Large ribosomal subunit protein bL28 (rpmB), Proteus mirabilis

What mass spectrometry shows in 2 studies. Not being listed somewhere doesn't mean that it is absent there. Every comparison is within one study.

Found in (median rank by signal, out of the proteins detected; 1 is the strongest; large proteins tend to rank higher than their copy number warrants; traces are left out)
  biofilm (Proteus mirabilis with Escherichia coli with Enterococcus faecalis): rank 130 of 5700 (1 study)
  biofilm (Proteus mirabilis with Escherichia coli): rank 140 of 5300 (1 study)
  biofilm (Proteus mirabilis with Enterococcus faecalis): rank 140 of 5000 (1 study)
  cultured cells: rank 240 of 1700 (1 study)